SEC16A (Protein transport protein sec16) in Gallus gallus

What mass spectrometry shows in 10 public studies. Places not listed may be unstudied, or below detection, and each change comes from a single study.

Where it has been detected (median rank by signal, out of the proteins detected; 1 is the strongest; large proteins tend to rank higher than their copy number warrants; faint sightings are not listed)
bursa of Fabricius (Gallus gallus with Reticuloendotheliosis virus) | no. 470 of 5600 (1 study)
embryonic fibroblasts | no. 730 of 2300 (1 study)
DT40 cells | no. 1500 of 5100 (2 studies, 1200 to 1900)
liver | no. 2000 of 5300 (1 study)
midbrain | no. 2300 of 5800 (1 study)
chondrogenic micromass culture | no. 2800 of 5900 (1 study)
brain | no. 3000 of 6300 (1 study)

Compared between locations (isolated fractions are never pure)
migrasomes (collagen) vs cell body — Gallus gallus embryo cells — 1.6-fold lower (n=3)
migrasomes (trypsin) vs cell body — Gallus gallus embryo cells — 1.7-fold lower (n=2)

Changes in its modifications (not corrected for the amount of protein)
S600 phosphorylation (F1NZ85): diapause (cold storage at 16 °C for about a week) vs fresh — chicken embryos (blastoderm) — 1.4-fold lower (n=3)